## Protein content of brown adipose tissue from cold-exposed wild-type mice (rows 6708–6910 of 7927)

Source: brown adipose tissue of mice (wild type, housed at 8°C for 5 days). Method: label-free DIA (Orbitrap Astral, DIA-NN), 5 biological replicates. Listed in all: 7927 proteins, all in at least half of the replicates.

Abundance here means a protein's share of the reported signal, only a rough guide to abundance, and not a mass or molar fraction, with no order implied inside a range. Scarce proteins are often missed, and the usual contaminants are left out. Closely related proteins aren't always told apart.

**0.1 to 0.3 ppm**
gene,accession,name
Abl1,P00520,Tyrosine-protein kinase ABL1
Acox2,Q9QXD1,Peroxisomal acyl-coenzyme A oxidase 2
Agap1,Q8BXK8,"Arf-GAP with GTPase, ANK repeat and PH domain-containing protein 1"
Ak6,Q8VCP8,Adenylate kinase isoenzyme 6
Ammecr1l,Q8JZZ6,AMMECR1-like protein
Ankh,Q9JHZ2,Mineralization regulator ANKH
Ap4b1,Q9WV76,AP-4 complex subunit beta-1
Arhgap21,Q6DFV3,Rho GTPase-activating protein 21
Arhgap6,O54834,Rho GTPase-activating protein 6
Arhgef37,A1IGU4,Rho guanine nucleotide exchange factor 37
Arrdc1,Q99KN1,Arrestin domain-containing protein 1
Atf7ip,Q7TT18,Activating transcription factor 7-interacting protein 1
Atraid,Q6PGD0,All-trans retinoic acid-induced differentiation factor
Atxn7l3b,Q3UD01,Ataxin-7-like protein 3B
Bloc1s2,Q9CWG9,Biogenesis of lysosome-related organelles complex 1 subunit 2
Bmper,Q8CJ69,BMP-binding endothelial regulator protein
Bmpr2,O35607,Bone morphogenetic protein receptor type-2
Btnl10,Q9JK39,Butyrophilin-like protein 10
Cacul1,Q8R0X2,CDK2-associated and cullin domain-containing protein 1
Cap2,Q9CYT6,Adenylyl cyclase-associated protein 2
Ccdc85b,Q6PDY0,Coiled-coil domain-containing protein 85B
Ccnt2,Q7TQK0,Cyclin-T2
Cd99l2,Q8BIF0,CD99 antigen-like protein 2
Cdan1,Q8CC12,Codanin-1
Cdc42ep2,Q8JZX9,Cdc42 effector protein 2
Cdnf,Q8CC36,Cerebral dopamine neurotrophic factor
Chac2,Q9CQG1,Putative glutathione-specific gamma-glutamylcyclotransferase 2
Clcn4,Q61418,H(+)/Cl(-) exchange transporter 4
Cntn1,P12960,Contactin-1
Commd6,Q3V4B5,COMM domain-containing protein 6
Cpeb3,Q7TN99,Cytoplasmic polyadenylation element-binding protein 3
Ctsk,P55097,Cathepsin K
Cyp2j6,O54750,Cytochrome P450 2J6
Ddx47,Q9CWX9,Probable ATP-dependent RNA helicase DDX47
Ddx51,Q6P9R1,ATP-dependent RNA helicase DDX51
Def8,Q99J78,Differentially expressed in FDCP 8
Dennd6a,Q8BH65,Protein DENND6A
Derpc,P0CG14,Decreased expression in renal and prostate cancer protein
Dhx40,Q6PE54,Probable ATP-dependent RNA helicase DHX40
Dipk1b,Q99ML4,Divergent protein kinase domain 1B
Dis3l,Q8C0S1,DIS3-like exonuclease 1
Dlg3,P70175,Disks large homolog 3
Dnajc21,E9Q8D0,DnaJ homolog subfamily C member 21
Drosha,Q5HZJ0,Ribonuclease 3
Dus2,Q9D7B1,tRNA-dihydrouridine(20) synthase [NAD(P)+]-like
Eci3,Q78JN3,"Enoyl-CoA delta isomerase 3, peroxisomal"
Eef2kmt,Q3UZW7,Protein-lysine N-methyltransferase EEF2KMT
Eeig2,Q8BQS4,EEIG family member 2
Efhd1,Q9D4J1,EF-hand domain-containing protein D1
Eif2ak4,Q9QZ05,eIF-2-alpha kinase GCN2
Elp5,Q99L85,Elongator complex protein 5
Entpd6,Q3U0P5,Ectonucleoside triphosphate diphosphohydrolase 6
Epn3,Q91W69,Epsin-3
Eps8l2,Q99K30,Epidermal growth factor receptor kinase substrate 8-like protein 2
Ercc2,O08811,General transcription and DNA repair factor IIH helicase subunit XPD
Eya3,P97480,Protein phosphatase EYA3
Fads2,Q9Z0R9,Acyl-CoA 6-desaturase
Fam120b,Q6RI63,Constitutive coactivator of peroxisome proliferator-activated receptor gamma
Fbxl8,Q8CIG9,F-box/LRR-repeat protein 8
Fgd2,Q8BY35,"FYVE, RhoGEF and PH domain-containing protein 2"
Fkbpl,O35450,FK506-binding protein-like
Foxj3,Q8BUR3,Forkhead box protein J3
Frmd4a,Q8BIE6,FERM domain-containing protein 4A
Fzd7,Q61090,Frizzled-7
Gas2l1,Q8JZP9,GAS2-like protein 1
Gid4,Q9CPY6,Glucose-induced degradation protein 4 homolog
Gmip,Q6PGG2,GEM-interacting protein
Gnl2,Q99LH1,Nucleolar GTP-binding protein 2
Gnptg,Q6S5C2,N-acetylglucosamine-1-phosphotransferase subunit gamma
Gpalpp1,Q69ZC8,GPALPP motifs-containing protein 1
Grk3,Q3UYH7,G protein-coupled receptor kinase 3
Grtp1,Q9D3N8,Growth hormone-regulated TBC protein 1
H2-Q8,P14430,"H-2 class I histocompatibility antigen, Q8 alpha chain"
Hat1,Q8BY71,Histone acetyltransferase type B catalytic subunit
Hic1,Q9R1Y5,Hypermethylated in cancer 1 protein
Hivep2,Q3UHF7,Transcription factor HIVEP2
Homer1,Q9Z2Y3,Homer protein homolog 1
Ica1,P97411,Islet cell autoantigen 1
Ift25,Q9D6H2,Intraflagellar transport protein 25 homolog
Igfbp6,P47880,Insulin-like growth factor-binding protein 6
Ighmbp2,P40694,DNA-binding protein SMUBP-2
Ina,P46660,Alpha-internexin
Ints15,Q8BGA7,Integrator complex subunit 15
Iqsec2,Q5DU25,IQ motif and SEC7 domain-containing protein 2
Irag1,Q9WUX5,"Inositol 1,4,5-triphosphate receptor associated 1"
Kat6a,Q8BZ21,Histone acetyltransferase KAT6A
Kct2,Q8K201,Keratinocyte-associated transmembrane protein 2
Klhl42,Q8BFQ9,Kelch-like protein 42
Kmt2d,Q6PDK2,Histone-lysine N-methyltransferase 2D
Lpar1,P61793,Lysophosphatidic acid receptor 1
Lrp10,Q7TQH7,Low-density lipoprotein receptor-related protein 10
Lyve1,Q8BHC0,Lymphatic vessel endothelial hyaluronic acid receptor 1
Map2,P20357,Microtubule-associated protein 2
Mgat4b,Q812F8,"Alpha-1,3-mannosyl-glycoprotein 4-beta-N-acetylglucosaminyltransferase B"
Mgat5,Q8R4G6,"Alpha-1,6-mannosylglycoprotein 6-beta-N-acetylglucosaminyltransferase A"
Mgp,P19788,Matrix Gla protein
Micu3,Q9CTY5,"Calcium uptake protein 3, mitochondrial"
Mier1,Q5UAK0,Mesoderm induction early response protein 1
Mki67,E9PVX6,Proliferation marker protein Ki-67
Mmachc,Q9CZD0,Cyanocobalamin reductase / alkylcobalamin dealkylase
Mvb12b,Q6KAU4,Multivesicular body subunit 12B
Myo3b,Q1EG27,Myosin-IIIb
Myo5b,P21271,Unconventional myosin-Vb
Ncan,P55066,Neurocan core protein
Ncapd2,Q8K2Z4,Condensin complex subunit 1
Ncoa3,O09000,Nuclear receptor coactivator 3
Nexn,Q7TPW1,Nexilin
Ntrk3,Q6VNS1,NT-3 growth factor receptor
Nudt17,Q9CWD3,m7GpppN-mRNA hydrolase NUDT17
Numbl,O08919,Numb-like protein
Ovca2,Q9D7E3,Esterase OVCA2
P2ry1,P49650,P2Y purinoceptor 1
P3h3,Q8CG70,Prolyl 3-hydroxylase 3
Pcbd1,P61458,Pterin-4-alpha-carbinolamine dehydratase
Pcdhga4,Q91XY4,Protocadherin gamma-A4
Pcf11,G3X9Z4,Pre-mRNA cleavage complex 2 protein Pcf11
Pcnx3,Q8VI59,Pecanex-like protein 3
Pde3a,Q9Z0X4,"cGMP-inhibited 3',5'-cyclic phosphodiesterase 3A"
Pdrg1,P59048,p53 and DNA damage-regulated protein 1
Pigx,Q99LV7,"GPI alpha-1,4-mannosyltransferase I, stabilizing subunit"
Pla1a,Q8VI78,Phospholipase A1 member A
Plau,P06869,Urokinase-type plasminogen activator
Plekhg5,Q66T02,Pleckstrin homology domain-containing family G member 5
Polr3d,Q91WD1,DNA-directed RNA polymerase III subunit RPC4
Pparg,P37238,Peroxisome proliferator-activated receptor gamma
Prmt9,Q3U3W5,Protein arginine N-methyltransferase 9
Prune2,Q52KR3,Protein prune homolog 2
Ptger3,P30557,Prostaglandin E2 receptor EP3 subtype
Ptprf,A2A8L5,Receptor-type tyrosine-protein phosphatase F
Q9D937,Q9D937,Uncharacterized protein C11orf98 homolog
R3hcc1,Q8BSI6,R3H and coiled-coil domain-containing protein 1
Rab27b,Q99P58,Ras-related protein Rab-27B
Rab4a,P56371,Ras-related protein Rab-4A
Rbfox2,Q8BP71,RNA binding protein fox-1 homolog 2
Rbm33,Q9CXK9,RNA-binding protein 33
Rbm4,Q8C7Q4,RNA-binding protein 4
Rc3h1,Q4VGL6,Roquin-1
Rdh10,Q8VCH7,Retinol dehydrogenase 10
Rgcc,Q9DBX1,Regulator of cell cycle RGCC
Rhbdd1,Q8BHC7,Rhomboid-related protein 4
Rhpn2,Q8BWR8,Rhophilin-2
Ripor2,Q80U16,Rho family-interacting cell polarization regulator 2
Rnf25,Q9QZR0,E3 ubiquitin-protein ligase RNF25
Ror1,Q9Z139,Inactive tyrosine-protein kinase transmembrane receptor ROR1
Rrm2b,Q6PEE3,Ribonucleoside-diphosphate reductase subunit M2 B
Rspry1,Q8BVR6,RING finger and SPRY domain-containing protein 1
Sde2,Q8K1J5,Splicing regulator SDE2
Senp3,Q9EP97,Sentrin-specific protease 3
Sgk3,Q9ERE3,Serine/threonine-protein kinase Sgk3
Sh3bp4,Q921I6,SH3 domain-binding protein 4
Slc14a1,Q8VHL0,Urea transporter 1
Slc29a3,Q99P65,Equilibrative nucleoside transporter 3
Slc30a5,Q8R4H9,Proton-coupled zinc antiporter SLC30A5
Slc35a1,Q61420,CMP-sialic acid transporter
Slc44a3,Q921V7,Choline transporter-like protein 3
Slc7a5,Q9Z127,Large neutral amino acids transporter small subunit 1
Smarcd3,Q6P9Z1,SWI/SNF-related matrix-associated actin-dependent regulator of chromatin subfamily D member 3
Smg9,Q9DB90,Nonsense-mediated mRNA decay factor SMG9
Smpd3,Q9JJY3,Sphingomyelin phosphodiesterase 3
Snap25,P60879,Synaptosomal-associated protein 25
Snx11,Q91WL6,Sorting nexin-11
Snx24,Q9CRB0,Sorting nexin-24
Sqle,P52019,Squalene monooxygenase
Srr,Q9QZX7,Serine racemase
Stard13,Q923Q2,StAR-related lipid transfer protein 13
Sv2c,Q69ZS6,Synaptic vesicle glycoprotein 2C
Syde1,Q9DBZ9,Rho GTPase-activating protein SYDE1
Tdp2,Q9JJX7,Tyrosyl-DNA phosphodiesterase 2
Tent4b,Q68ED3,Terminal nucleotidyltransferase 4B
Tgfb1,P04202,Transforming growth factor beta-1 proprotein
Tjap1,Q9DCD5,Tight junction-associated protein 1
Tm7sf2,Q71KT5,Delta(14)-sterol reductase TM7SF2
Tmem18,Q3TUD9,Transmembrane protein 18
Tmem268,Q8R239,Transmembrane protein 268
Tmem50b,Q9D1X9,Transmembrane protein 50B
Tnfaip1,O70479,BTB/POZ domain-containing adapter for CUL3-mediated RhoA degradation protein 2
Tnip1,Q9WUU8,TNFAIP3-interacting protein 1
Tomm5,B1AXP6,Mitochondrial import receptor subunit TOM5 homolog
Trmt61a,Q80XC2,tRNA (adenine(58)-N(1))-methyltransferase catalytic subunit TRMT61A
Trpc4ap,Q9JLV2,Short transient receptor potential channel 4-associated protein
Tsen34,Q8BMZ5,tRNA-splicing endonuclease subunit Sen34
Ttc33,Q9D6K7,Tetratricopeptide repeat protein 33
Tut4,B2RX14,Terminal uridylyltransferase 4
Txlnb,Q8VBT1,Beta-taxilin
Txndc16,Q7TN22,Thioredoxin domain-containing protein 16
Ube2g2,P60605,Ubiquitin-conjugating enzyme E2 G2
Ubiad1,Q9DC60,UbiA prenyltransferase domain-containing protein 1
Ubxn7,Q6P5G6,UBX domain-containing protein 7
Uhrf2,Q7TMI3,E3 ubiquitin-protein ligase UHRF2
Urb1,Q571H0,Nucleolar pre-ribosomal-associated protein 1
Usf2,Q64705,Upstream stimulatory factor 2
Usp34,Q6ZQ93,Ubiquitin carboxyl-terminal hydrolase 34
Utp11,Q9CZJ1,Probable U3 small nucleolar RNA-associated protein 11
Wdr3,Q8BHB4,WD repeat-containing protein 3
Wipf2,Q6PEV3,WAS/WASL-interacting protein family member 2
Wtip,Q7TQJ8,Wilms tumor protein 1-interacting protein
Xiap,Q60989,E3 ubiquitin-protein ligase XIAP
Zc3h12a,Q5D1E7,Endoribonuclease ZC3H12A
Zdhhc13,Q9CWU2,Palmitoyltransferase ZDHHC13
Zfp36l2,P23949,mRNA decay activator protein ZFP36L2
Zgpat,Q8VDM1,Zinc finger CCCH-type with G patch domain-containing protein
Zmat2,Q9CPW7,Zinc finger matrin-type protein 2
Znrf2,Q71FD5,E3 ubiquitin-protein ligase ZNRF2